Title: NACHT domain-containing protein (VSIG1) in Sus scrofa

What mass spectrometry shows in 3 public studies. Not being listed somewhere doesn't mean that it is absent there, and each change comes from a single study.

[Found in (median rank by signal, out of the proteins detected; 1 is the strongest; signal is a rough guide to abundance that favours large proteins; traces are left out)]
  stomach fundus	rank 61 of 2400 (1 study)
  stomach pylorus	rank 450 of 3000 (1 study)
  duodenum	rank 800 of 3500 (1 study)
  ileum	rank 1600 of 3300 (1 study)
  jejunum	rank 2000 of 3500 (1 study)

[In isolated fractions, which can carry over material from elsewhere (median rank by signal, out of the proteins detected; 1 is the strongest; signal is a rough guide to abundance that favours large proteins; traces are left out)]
  gastric parietal cells, stimulation-associated vesicles	rank 52 of 2400 (1 study)
  gastric parietal cells, tubulovesicles	rank 55 of 2400 (1 study)
  seminal plasma, extracellular vesicles	rank 410 of 1700 (1 study)